== Histone-lysine N-methyltransferase 2D (KMT2D) in Homo sapiens [O14686] (entries 1 to 230 of 461) ==

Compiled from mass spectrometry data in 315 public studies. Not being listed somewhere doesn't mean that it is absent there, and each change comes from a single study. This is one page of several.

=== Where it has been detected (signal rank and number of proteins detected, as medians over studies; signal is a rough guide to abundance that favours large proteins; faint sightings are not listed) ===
• D283 Med cells	no. 400 of 9600 (1 study)
• vertebra	no. 590 of 5700 (1 study)
• KBM-7 cells	no. 740 of 7500 (1 study)
• pelvis	no. 760 of 5400 (1 study)
• pelvis bone marrow	no. 810 of 5500 (1 study)
• skull	no. 850 of 5100 (1 study)
• NALM-6 cells	no. 1100 of 8100 (1 study)
• NCI-H929 cells	no. 1300 of 8500 (1 study)
• vertebra bone marrow	no. 1000 of 5400 (1 study)
• JJN-3 cells	no. 1400 of 8400 (1 study)
• K029A cells	no. 1300 of 6600 (1 study)
• skull bone marrow	no. 1100 of 4300 (1 study)
• RC-K8 cells	no. 1600 of 7800 (1 study)
• prostate tumor xenograft	no. 790 of 1500 (1 study)
• OV81.2 cells	no. 1800 of 7200 (1 study)
• LP-1 cells	no. 2000 of 8100 (1 study)
• PEO1 cells	no. 1700 of 6300 (1 study)
• OV231 cells	no. 2000 of 7200 (1 study)
• Huh7 cells (Homo sapiens with Severe acute respiratory syndrome coronavirus 2)	no. 2200 of 7600 (1 study)
• SK-BR-3 cells	no. 1700 of 4500 (2 studies, 790 to 2600)
• OPM-2 cells	no. 2300 of 8100 (1 study)
• embryoid bodies	no. 2200 of 7200 (1 study)
• liver spheroids	no. 2000 of 5900 (1 study)
• TEX cells	no. 2100 of 6800 (1 study)
• CD34+ hematopoietic stem/progenitor cells	no. 2300 of 7000 (1 study)
• THP-1 macrophages	no. 2200 of 6300 (2 studies, 810 to 3700)
• low-grade serous ovarian cancer cells	no. 1700 of 3400 (1 study)
• Huh7 cells (Homo sapiens with MERS coronavirus)	no. 2400 of 6900 (1 study)
• cultured breast cell line	no. 2400 of 6900 (1 study)
• Ewing sarcoma xenograft tumors (Homo sapiens with Mus musculus)	no. 2200 of 5600 (1 study)
• Huh7 cells (Homo sapiens with SARS coronavirus)	no. 2400 of 6500 (1 study)
• Huh7 cells	no. 2600 of 7500 (6 studies, 2100 to 5800)
• H441 cells	no. 2600 of 7600 (1 study)
• Kasumi-1 cells	no. 2000 of 4500 (3 studies, 1900 to 2800)
• cerebral cortex	no. 2300 of 5500 (1 study)
• 293T cells	no. 2700 of 7600 (1 study)
• 293T cells (Homo sapiens with Severe acute respiratory syndrome coronavirus 2)	no. 2700 of 7600 (1 study)
• LM2 cells	no. 2600 of 7400 (1 study)
• HBLAK cells	no. 1500 of 2400 (1 study)
• BT-20 cells	no. 2800 of 8100 (1 study)
• MelJuso cells	no. 1900 of 3400 (1 study)
• OVCAR-8 cells	no. 2500 of 6000 (1 study)
• monocytes	no. 1800 of 3200 (1 study)
• T-ALL cells	no. 2900 of 7500 (1 study)
• NCI-H1568 cells	no. 2800 of 7200 (1 study)
• SKM-1 cells	no. 2600 of 6000 (1 study)
• A549 cells (Homo sapiens with Influenza A virus)	no. 3200 of 8800 (2 studies, 2100 to 4300)
• hepatocyte-like cells	no. 2000 of 3300 (1 study)
• neutrophils	no. 1700 of 2500 (1 study)
• PC-3 cells	no. 2900 of 7000 (2 studies, 870 to 4900)
• embryonic stem cells	no. 3100 of 8000 (4 studies, 2400 to 4900)
• MM6 cells	no. 2700 of 5900 (1 study)
• liver	no. 2900 of 6600 (2 studies, 1100 to 4600)
• Flp-In T-REx 293 cells	no. 3200 of 8300 (1 study)
• EGI-1 cells	no. 2700 of 5800 (1 study)
• MEL202 R625G-DEG cells	no. 3200 of 7900 (1 study)
• ovarian carcinoma	no. 2400 of 4400 (1 study)
• K562 cells	no. 3000 of 7000 (14 studies, middle half 2100 to 3600)
• HaCaT cells (Homo sapiens with Human alphaherpesvirus 1)	no. 2700 of 5800 (1 study)
• mesenchymal stem cells	no. 3000 of 6900 (2 studies, 2100 to 3900)
• hepatic progenitor cells	no. 2100 of 3400 (1 study)
• cancer cell lines	no. 3100 of 7300 (1 study)
• OCI-AML2 cells	no. 2600 of 5200 (2 studies, 2400 to 2900)
• SEM cells	no. 3300 of 8100 (1 study)
• HEL92.1.7 cells	no. 2800 of 5800 (1 study)
• A2780 cells	no. 3200 of 7300 (1 study)
• cerebral organoids	no. 2200 of 3400 (3 studies, 1400 to 4500)
• fibroblasts (Homo sapiens with Murine respirovirus)	no. 3300 of 7300 (1 study)
• VCaP cells	no. 3300 of 7100 (1 study)
• iPSC-derived retinal pigment epithelium	no. 3400 of 7600 (1 study)
• hTERT RPE-1 cells	no. 3400 of 7800 (2 studies, 3000 to 3900)
• 22Rv1 cells	no. 3100 of 6100 (2 studies, 1900 to 4300)
• MM.1S cells	no. 3300 of 7000 (3 studies, 2900 to 4600)
• OVCAR-3 cells	no. 3700 of 8700 (2 studies, 1400 to 6000)
• fibroblasts (Homo sapiens with Human betaherpesvirus 5)	no. 3300 of 6900 (1 study)
• iPSC-derived microglia	no. 3200 of 6700 (2 studies, 3200 to 3300)
• SK-MEL-28 cells	no. 4200 of 11000 (1 study)
• heart left ventricle	no. 2600 of 4000 (2 studies, 1400 to 3800)
• HT-1080 cells	no. 3700 of 8200 (1 study)
• germinal vesicle oocytes	no. 3200 of 6000 (1 study)
• 1321N1 cells	no. 4200 of 11000 (1 study)
• glioma stem cells	no. 3800 of 8500 (2 studies, 3600 to 4000)
• LS180 cells	no. 4300 of 11000 (1 study)
• MDA-MB-468 cells	no. 3900 of 8800 (2 studies, 3300 to 4400)
• N/TERT-1 keratinocytes	no. 3400 of 6900 (1 study)
• Ramos cells	no. 3400 of 6800 (1 study)
• SH-SY5Y cells	no. 4000 of 9400 (5 studies, 1200 to 5600)
• UT-7 cells	no. 3200 of 5900 (1 study)
• ML-2 cells	no. 3200 of 5800 (1 study)
• EOL-1 cells	no. 3200 of 5900 (1 study)
• RS4;11 cells	no. 3200 of 5800 (1 study)
• SW620 cells	no. 3700 of 7900 (1 study)
• A375 cells	no. 3700 of 8000 (5 studies, 1900 to 5600)
• 2-cell embryo	no. 3300 of 6100 (1 study)
• SD-1 cells	no. 3200 of 5700 (1 study)
• OCI-AML5 cells	no. 3200 of 5900 (1 study)
• U1 cells (Homo sapiens with Human immunodeficiency virus 1)	no. 3400 of 6400 (1 study)
• induced pluripotent stem cells	no. 3700 of 7800 (11 studies, middle half 3100 to 4600)
• iPSC-derived neuronal cells	no. 3700 of 7600 (1 study)
• MCF7 cells	no. 3800 of 7800 (9 studies, middle half 3400 to 4400)
• NB4 cells	no. 3300 of 6000 (1 study)
• SET-2 cells	no. 3300 of 5900 (1 study)
• Caco-2 cells	no. 3500 of 6800 (3 studies, 920 to 4700)
• PL-21 cells	no. 3300 of 5700 (1 study)
• H460 cells	no. 3500 of 6500 (1 study)
• AML cells	no. 3300 of 5800 (2 studies, 2900 to 3600)
• HL-60 cells	no. 3300 of 5700 (3 studies, 2700 to 3700)
• SUM159PT cells	no. 3700 of 7200 (1 study)
• SW480 cells	no. 3900 of 7900 (3 studies, 3500 to 3900)
• U-937 cells	no. 3500 of 6400 (3 studies, 2500 to 3600)
• KG-1a cells	no. 3400 of 6000 (1 study)
• SK-N-BE(2) cells	no. 3400 of 6000 (1 study)
• articular chondrocytes	no. 3700 of 7200 (1 study)
• HepG2 cells	no. 3800 of 7600 (8 studies, middle half 3400 to 4200)
• LS1034 cells	no. 3900 of 7900 (1 study)
• PLB-985 cells	no. 3400 of 5900 (1 study)
• KCNR cells	no. 4100 of 8700 (1 study)
• TT cells	no. 4000 of 8100 (1 study)
• HAP1 cells	no. 3800 of 7200 (5 studies, 2900 to 5300)
• HEK293 cells	no. 3800 of 7100 (27 studies, middle half 2900 to 4600)
• THP-1 cells	no. 3500 of 6100 (4 studies, 490 to 4200)
• Panc 10.05 cells	no. 3300 of 5500 (1 study)
• SW1463 cells	no. 4200 of 8600 (1 study)
• Mast97 cells	no. 4200 of 8700 (1 study)
• fibroblasts	no. 3800 of 7000 (2 studies, 3300 to 4300)
• HLE-B3 cells	no. 3100 of 4600 (1 study)
• QBI-293 cells	no. 3800 of 7000 (1 study)
• KG-1 cells	no. 3500 of 6000 (1 study)
• MAST109 cells	no. 4300 of 8700 (1 study)
• foreskin fibroblasts	no. 3900 of 7200 (1 study)
• HaCaT cells	no. 4200 of 8400 (3 studies, 3000 to 6100)
• MD55A3 cells	no. 4000 of 7700 (1 study)
• iPSC-derived cardiomyocytes	no. 4800 of 11000 (1 study)
• OCI-AML3 cells	no. 3600 of 6000 (1 study)
• THP-1 macrophages (Homo sapiens with Vaccinia virus)	no. 3900 of 7200 (1 study)
• MCF7 and T47D cells	no. 4000 of 7400 (1 study)
• HCT116 cells	no. 3800 of 6700 (7 studies, 1400 to 4600)
• iPSC-derived neural cells	no. 4200 of 8300 (1 study)
• A549 cells (Homo sapiens with Simian adenovirus Y25 with Severe acute respiratory syndrome coronavirus 2)	no. 3700 of 6400 (1 study)
• ME-1 cells	no. 3600 of 5800 (1 study)
• SK-MEL-147 cells	no. 4200 of 8000 (1 study)
• melanoma cells	no. 4100 of 7400 (1 study)
• A549 cells	no. 4100 of 7400 (8 studies, middle half 3700 to 4300)
• Jurkat cells	no. 4100 of 7500 (9 studies, middle half 2400 to 4900)
• U2OS cells	no. 4200 of 7700 (6 studies, 840 to 6200)
• induced hepatocytes	no. 3700 of 5900 (1 study)
• HEK293T cells	no. 4200 of 7500 (14 studies, middle half 3100 to 5100)
• A673 cells	no. 3800 of 6300 (1 study)
• MV4-11 cells	no. 4300 of 7700 (2 studies, 3200 to 5400)
• Flp-In 293 cells	no. 4300 of 7700 (1 study)
• MOLM-13 cells	no. 4300 of 7600 (2 studies, 3100 to 5500)
• HMC3 cells	no. 4400 of 8100 (2 studies, 3400 to 5500)
• T47D cells	no. 4100 of 6900 (1 study)
• naive T cells	no. 3700 of 5400 (1 study)
• tumor	no. 3900 of 6200 (1 study)
• COR-L24 cells	no. 4600 of 8500 (1 study)
• lung	no. 5000 of 9800 (2 studies, 4700 to 5200)
• CD4+ T cells	no. 4400 of 7700 (1 study)
• MDA-MB-231 cells	no. 4400 of 7700 (5 studies, 3800 to 5400)
• memory T cells	no. 3800 of 5500 (1 study)
• blastocyst	no. 3900 of 5800 (1 study)
• ovarian tumor	no. 4800 of 8900 (1 study)
• HEL cells	no. 3800 of 5500 (1 study)
• induced neurons	no. 4500 of 7800 (2 studies, 3000 to 6100)
• Mono-Mac-6 cells	no. 4000 of 6000 (1 study)
• SK-MEL-2 cells	no. 4600 of 8000 (1 study)
• LPS141 cells	no. 4700 of 8200 (1 study)
• NCI-H292 cells	no. 4000 of 6000 (1 study)
• gastric cancer cell lines	no. 4500 of 7500 (1 study)
• hESC-derived organoids	no. 4400 of 7200 (1 study)
• MIA PaCa-2 cells	no. 4800 of 8600 (1 study)
• bone marrow plasma cells	no. 4000 of 5900 (1 study)
• HFFF-TERT fibroblasts (Homo sapiens with Human betaherpesvirus 5)	no. 4600 of 7800 (1 study)
• liver metastasis	no. 4400 of 7000 (1 study)
• PANC-1 cells	no. 4700 of 7800 (3 studies, 3900 to 4800)
• lentoid bodies	no. 5000 of 8700 (1 study)
• HEK293 Flp-In cells	no. 4900 of 8400 (1 study)
• LNCaP AI cells	no. 4400 of 6700 (1 study)
• GAMG cells	no. 4600 of 7400 (1 study)
• T-REx-293 cells	no. 5100 of 8900 (1 study)
• BLM cells	no. 4800 of 7700 (1 study)
• NCI-H2030 cells	no. 4800 of 7900 (1 study)
• HMy2.C1R cells	no. 4800 of 7700 (1 study)
• renal proximal tubular epithelial cells	no. 4700 of 7500 (1 study)
• HFFF-TERT fibroblasts (Homo sapiens with human cytomegalovirus)	no. 4700 of 7300 (1 study)
• Caco-2 cells (Homo sapiens with Severe acute respiratory syndrome coronavirus 2)	no. 4700 of 7400 (1 study)
• ARPE-19 cells	no. 5000 of 8300 (1 study)
• NCI-H1975 cells	no. 4900 of 7900 (1 study)
• placenta barrier model	no. 4600 of 7000 (1 study)
• Ewing sarcoma cells	no. 4700 of 7300 (1 study)
• choroid plexus organoids	no. 4400 of 6300 (1 study)
• Merkel cell carcinoma xenograft tumor (Homo sapiens with Mus musculus)	no. 5700 of 11000 (1 study)
• HUVEC	no. 5000 of 7900 (2 studies, 3900 to 6000)
• skin tumor	no. 4500 of 6500 (1 study)
• Calu-3 cells	no. 4800 of 7400 (1 study)
• AsPC-1 cells	no. 4700 of 6700 (1 study)
• Calu-3 cells (Homo sapiens with Severe acute respiratory syndrome coronavirus 2)	no. 5000 of 7400 (1 study)
• renal proximal tubular epithelial cells (Homo sapiens with BK polyomavirus)	no. 5000 of 7500 (1 study)
• IMR-90 cells	no. 5100 of 7500 (1 study)
• trophectoderm-like cells	no. 5500 of 8600 (1 study)
• medulloblastoma	no. 5400 of 8200 (1 study)
• PSN1 cells	no. 5600 of 8900 (1 study)
• medulloblastoma tumor	no. 5400 of 8300 (1 study)
• urothelial cells	no. 5200 of 7500 (1 study)
• urothelial cells (Homo sapiens with BK polyomavirus)	no. 5200 of 7500 (1 study)
• SU.86.86 cells	no. 5500 of 7900 (1 study)
• HT-29 cells	no. 5900 of 9100 (3 studies, 3800 to 6100)
• kidney tubular epithelial cells	no. 6000 of 9200 (1 study)
• SNU-C5 cells (Homo sapiens with Escherichia coli)	no. 6100 of 9100 (1 study)
• lymphoma cell lines	no. 6400 of 9100 (1 study)

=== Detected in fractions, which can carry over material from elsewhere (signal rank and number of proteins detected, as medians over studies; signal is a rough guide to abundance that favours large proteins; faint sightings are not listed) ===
• Huh7 cells, nucleus	no. 140 of 4200 (1 study)
• blood plasma, depleted of abundant proteins	no. 440 of 1600 (1 study)
• HEK293 cells, chromatin	no. 760 of 4500 (1 study)

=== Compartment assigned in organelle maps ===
• nucleus	NCI-H1568 cells, NCI-H1975 cells, NCI-H2009 cells, NCI-H727 cells, HEK293 cells
• nucleosol	HCC827 cells, MCF7 cells, NCI-H322 cells

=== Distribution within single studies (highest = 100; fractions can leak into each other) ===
• bone cancer cell lines 100, haematopoietic and lymphoid cancer cell lines 72, urinary tract cancer cells 70, autonomic ganglia cancer cell lines 69, down to thyroid cancer cells 35
• hepatocytes 100, hepatic stellate cells 3, Kupffer cells 2, liver sinusoidal endothelial cells 1
• embryoid bodies 100, induced pluripotent stem cells 97, foreskin fibroblasts 49
• induced pluripotent stem cells 100, HT-29 cells 68, RKO cells 11
• SKM-1 cells 100, OCI-AML2 cells 60, HEL92.1.7 cells 59, MM6 cells 59, down to Mono-Mac-6 cells 30
• TT cells 100, COR-L24 cells 68, SU.86.86 cells 29
• HEK293T cells 100, U2OS cells 84, RPE1 cells 76, HCT116 cells 49
• K562 cells 100, SK-MEL-147 cells 82, Jurkat cells 78, SK-MEL-2 cells 70, down to A431 cells 31
• fractions of neural stem cells: nucleus 100, whole 28, cytosol 17

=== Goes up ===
• doxycycline-induced EWSR1-FLI1 knockdown vs untreated — human EW-7 Ewing sarcoma cells with doxycycline-inducible EWSR1-FLI1 shRNA — 2.3× (n=3)
• HA-tagged Orf9b expression vs mock, in TOM70 knockdown cells — human HEK293 cells grown on galactose medium — quantified only in KD Orf9b (n=4)
• iPSC 201B7 vs parental dermal fibroblasts — human induced pluripotent stem cells 201B7 vs human dermal fibroblasts HDF1388 in culture — 1.7× (n=3)
• day 7 of differentiation vs day 0 iPSCs — human Ff-I01 iPSCs differentiated into hepatocyte-like cells in 2D culture — 1.5× (n=3)
• day 9 of differentiation vs day 0 iPSCs — human Ff-I01 iPSCs differentiated into hepatocyte-like cells in 2D culture — 1.5× (n=3)
• day 11 of differentiation vs day 0 iPSCs — human Ff-I01 iPSCs differentiated into hepatocyte-like cells in 2D culture — 1.6× (n=3)